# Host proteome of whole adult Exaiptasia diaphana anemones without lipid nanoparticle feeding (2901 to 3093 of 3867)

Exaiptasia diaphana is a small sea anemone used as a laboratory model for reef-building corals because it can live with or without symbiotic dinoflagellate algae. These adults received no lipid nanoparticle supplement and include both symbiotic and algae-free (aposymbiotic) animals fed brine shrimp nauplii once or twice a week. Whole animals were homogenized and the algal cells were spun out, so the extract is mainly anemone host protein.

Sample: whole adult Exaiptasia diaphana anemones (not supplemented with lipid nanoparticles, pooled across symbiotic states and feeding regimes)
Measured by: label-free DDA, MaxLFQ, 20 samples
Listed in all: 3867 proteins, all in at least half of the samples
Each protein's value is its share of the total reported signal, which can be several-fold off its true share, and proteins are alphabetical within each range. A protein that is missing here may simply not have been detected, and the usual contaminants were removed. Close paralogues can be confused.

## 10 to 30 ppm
KXJ04666.1 Juvenile hormone epoxide hydrolase 1, partial
KXJ04879.1 Aspartoacylase
KXJ04985.1 Splicing factor 3A subunit 3, partial
KXJ05036.1 hypothetical protein AC249_AIPGENE8422
KXJ05347.1 Acetylcholinesterase, partial
KXJ05623.1 hypothetical protein AC249_AIPGENE5942, partial
KXJ05724.1 Phosphatidylinositide phosphatase SAC1, partial
KXJ06179.1 hypothetical protein AC249_AIPGENE8796
KXJ06225.1 KDEL motif-containing protein 1, partial
KXJ06456.1 Syntaxin-8
KXJ06806.1 hypothetical protein AC249_AIPGENE17203, partial
KXJ07049.1 Universal stress protein A-like protein
KXJ07152.1 Stromal membrane-associated protein 1
KXJ07154.1 Solute carrier family 22 member 3
KXJ07159.1 Paxillin
KXJ07656.1 Cholesterol 24-hydroxylase
KXJ07711.1 2-epi-5-epi-valiolone synthase
KXJ07852.1 Coiled-coil domain-containing protein 62
KXJ07968.1 MOB kinase activator-like 3
KXJ07970.1 Glutamate--cysteine ligase regulatory subunit
KXJ07978.1 hypothetical protein AC249_AIPGENE599
KXJ08015.1 Farnesyl pyrophosphate synthase
KXJ08560.1 Thyrotropin-releasing hormone receptor
KXJ08743.1 D-amino-acid oxidase
KXJ08771.1 Malignant fibrous histiocytoma-amplified sequence 1-like
KXJ09231.1 Translation initiation factor eIF-2B subunit gamma
KXJ09414.1 SNW domain-containing protein 1
KXJ09416.1 Phosphoribosylformylglycinamidine synthase
KXJ10111.1 putative alpha-L-fucosidase 1
KXJ10223.1 Aromatic-amino-acid aminotransferase 1
KXJ10479.1 TATA-binding protein-associated factor 2N
KXJ10584.1 N-chimaerin
KXJ10687.1 Ragulator complex protein LAMTOR1
KXJ10813.1 Lamin tail domain-containing protein 1
KXJ10935.1 Peptide deformylase, mitochondrial
KXJ11164.1 Desert hedgehog protein A
KXJ11205.1 Integumentary mucin C.1
KXJ11420.1 Centrosomal protein of 135 kDa
KXJ11660.1 Golgin subfamily A member 4
KXJ11897.1 Ubiquilin-1
KXJ12024.1 Peptidyl-prolyl cis-trans isomerase-like 1
KXJ12510.1 Cytochrome P450 10
KXJ12561.1 Mitochondria-eating protein
KXJ12567.1 ER membrane protein complex subunit 7
KXJ12602.1 Prolactin regulatory element-binding protein
KXJ12683.1 Caspase-2
KXJ12713.1 E3 ubiquitin-protein ligase HUWE1
KXJ12744.1 hypothetical protein AC249_AIPGENE5465
KXJ12755.1 Chitotriosidase-1
KXJ12871.1 Failed axon connections-like
KXJ12969.1 Titin
KXJ13109.1 Intersectin-1
KXJ13231.1 hypothetical protein AC249_AIPGENE7031
KXJ13394.1 RNA-binding protein 25
KXJ13575.1 Formin-F
KXJ13607.1 Calmodulin
KXJ14061.1 Splicing factor 3A subunit 3
KXJ14131.1 Adenylosuccinate lyase
KXJ14249.1 General vesicular transport factor p115
KXJ14262.1 Endoplasmic reticulum-Golgi intermediate compartment protein 3
KXJ14297.1 Peptidyl-prolyl cis-trans isomerase H
KXJ14320.1 Tudor and KH domain-containing protein
KXJ14529.1 Receptor-type tyrosine-protein phosphatase delta
KXJ14594.1 SUMO-conjugating enzyme UBC9-A
KXJ14975.1 Group XV phospholipase A2
KXJ15981.1 Brefeldin A-inhibited guanine nucleotide-exchange protein 1
KXJ16036.1 Di-N-acetylchitobiase
KXJ16055.1 Organic cation transporter protein
KXJ16064.1 Ras-related protein Rap-1
KXJ16071.1 Inactive pancreatic lipase-related protein 1
KXJ16144.1 Mucin-2
KXJ16212.1 Midasin
KXJ16239.1 Transmembrane protein 43
KXJ16307.1 Ephrin type-B receptor 1
KXJ16314.1 Dynamin-like 120 kDa protein, mitochondrial
KXJ16577.1 hypothetical protein AC249_AIPGENE27185
KXJ16604.1 hypothetical protein AC249_AIPGENE2036
KXJ16787.1 Tudor domain-containing protein 7
KXJ16795.1 Protein NLRC5
KXJ16832.1 Zinc finger protein 227
KXJ16983.1 Coiled-coil domain-containing protein 47
KXJ17095.1 Kelch-like protein 3
KXJ17099.1 Muscle-specific protein 20
KXJ17104.1 Proteasome assembly chaperone 1
KXJ17306.1 Oncoprotein-induced transcript 3 protein
KXJ17577.1 Cysteine--tRNA ligase, cytoplasmic
KXJ17657.1 CCR4-NOT transcription complex subunit 1
KXJ17707.1 Glutathione S-transferase
KXJ17794.1 Transient receptor potential cation channel subfamily M member 7
KXJ17811.1 Unconventional myosin-Id
KXJ17875.1 5-oxoprolinase
KXJ17900.1 Allantoinase, mitochondrial
KXJ17980.1 Phosphoinositide 3-kinase adapter protein 1
KXJ18118.1 Isopentenyl-diphosphate Delta-isomerase 1
KXJ18215.1 putative 2-oxoglutarate dehydrogenase E1 component DHKTD1, mitochondrial
KXJ18485.1 Ubiquinone biosynthesis protein COQ9, mitochondrial
KXJ18487.1 Prefoldin subunit 4
KXJ18507.1 putative tRNA N6-adenosine threonylcarbamoyltransferase
KXJ18511.1 Syntaxin-16
KXJ18525.1 Exocyst complex component 2
KXJ18568.1 WD repeat-containing protein 37
KXJ18594.1 Cytoplasmic protein NCK2
KXJ18625.1 hypothetical protein AC249_AIPGENE3765
KXJ19032.1 E3 ubiquitin-protein ligase MIB2
KXJ19033.1 YTH domain-containing family protein 1
KXJ19260.1 putative glutamine amidotransferase
KXJ19306.1 NADH dehydrogenase [ubiquinone] 1 alpha subcomplex subunit 2
KXJ19614.1 A-kinase anchor protein 9
KXJ19672.1 Cytosolic 5'-nucleotidase 1A
KXJ19701.1 Serine/threonine kinase-like domain-containing protein STKLD1
KXJ20110.1 hypothetical protein AC249_AIPGENE10362
KXJ20114.1 Erythroid differentiation-related factor 1
KXJ20205.1 hypothetical protein AC249_AIPGENE15995
KXJ20399.1 Phospholipid scramblase 2
KXJ20447.1 Transmembrane protein 26
KXJ20520.1 Fibroblast growth factor receptor 4
KXJ20674.1 Protein unc-45-like A
KXJ21207.1 Oxygen-dependent coproporphyrinogen-III oxidase, mitochondrial
KXJ21238.1 Pre-mRNA-processing-splicing factor 8
KXJ21398.1 Deacetylase
KXJ21440.1 Protein BZZ1
KXJ21817.1 Abhydrolase domain-containing protein 16A
KXJ21845.1 Clavaminate synthase-like protein
KXJ22346.1 Golgin subfamily A member 5
KXJ22700.1 Histidine triad nucleotide-binding protein 2, mitochondrial
KXJ22745.1 Clavaminate synthase-like protein
KXJ22756.1 Lysine-specific demethylase 8
KXJ22785.1 putative glutamate synthase
KXJ22947.1 DNA mismatch repair protein Mlh1
KXJ23244.1 Steroid 17-alpha-hydroxylase/17,20 lyase
KXJ23298.1 Coiled-coil domain-containing protein CG32809
KXJ23458.1 Mitochondrial substrate carrier family protein B
KXJ23569.1 Deoxyhypusine synthase
KXJ23622.1 WD40 repeat-containing protein SMU1
KXJ23648.1 hypothetical protein AC249_AIPGENE20612
KXJ23914.1 Caveolin-1
KXJ23923.1 hypothetical protein AC249_AIPGENE195
KXJ23952.1 Inner nuclear membrane protein Man1
KXJ24299.1 Raftlin
KXJ24528.1 La-related protein 1
KXJ24684.1 Aldose 1-epimerase
KXJ24708.1 Mitochondrial amidoxime reducing component 2
KXJ24819.1 Ubiquitin thioesterase OTUB1
KXJ24917.1 Ras-related protein Rap-2b
KXJ25185.1 Glypican-1
KXJ25234.1 Glypican-6
KXJ25397.1 Methionine aminopeptidase 2
KXJ25461.1 hypothetical protein AC249_AIPGENE6972
KXJ25532.1 Vacuolar protein-sorting-associated protein 25
KXJ25651.1 Kinesin-like protein KIF1A
KXJ25815.1 Nocturnin
KXJ25831.1 Bone morphogenetic protein 1
KXJ25884.1 H/ACA ribonucleoprotein complex subunit 1
KXJ25928.1
KXJ25953.1 Alpha-N-acetylgalactosaminidase
KXJ26170.1 Kynurenine formamidase
KXJ26504.1 Protein transport protein Sec61 subunit alpha isoform 2
KXJ26611.1 Hepatocyte growth factor-regulated tyrosine kinase substrate
KXJ26613.1 Ubiquitin carboxyl-terminal hydrolase 7
KXJ26642.1 putative potassium channel protein YugO
KXJ26649.1 Allene oxide synthase-lipoxygenase protein
KXJ26657.1 Zinc finger ZZ-type and EF-hand domain-containing protein 1
KXJ27009.1 Parkinson disease 7 domain-containing protein 1
KXJ27104.1 Cilia- and flagella-associated protein 52
KXJ27313.1 Dipeptidase 1
KXJ27386.1 Radial spoke head protein 4-like A
KXJ27498.1 hypothetical protein AC249_AIPGENE2651
KXJ27647.1 hypothetical protein AC249_AIPGENE16902
KXJ28004.1 Armadillo repeat-containing protein 4
KXJ28038.1 Thioredoxin domain-containing protein 3-like
KXJ28219.1 Coiled-coil domain-containing protein 93
KXJ28238.1 Glycylpeptide N-tetradecanoyltransferase 2
KXJ28247.1 hypothetical protein AC249_AIPGENE5759
KXJ28504.1 Acyl-CoA synthetase family member 2, mitochondrial
KXJ28510.1 Heme-binding protein 2
KXJ28628.1 Williams-Beuren syndrome chromosomal region 27 protein
KXJ28751.1 C-myc promoter-binding protein
KXJ29090.1 Intraflagellar transport protein 20-like
KXJ29227.1 Glutathione S-transferase U25
KXJ29367.1 NIF3-like protein 1
KXJ29454.1 Huntingtin-interacting protein 1-related protein
KXJ29516.1 GrpE protein-like 1, mitochondrial
KXJ29524.1 Pancreatic secretory granule membrane major glycoprotein GP2
KXJ29577.1 Latrophilin-3
KXJ29621.1 E3 ubiquitin-protein ligase UBR4
KXJ29712.1 Kynurenine 3-monooxygenase
KXJ29738.1 Protein FAM26F
KXJ29772.1 Acyl-CoA synthetase family member 2, mitochondrial
KXJ29838.1 Leukocyte elastase inhibitor
KXJ29839.1 Multidrug resistance-associated protein 1
KXJ29937.1 Multidrug resistance-associated protein 4
KXJ30024.1 putative serine/threonine-protein kinase
KXJ30147.1 putative protein BRICK1-B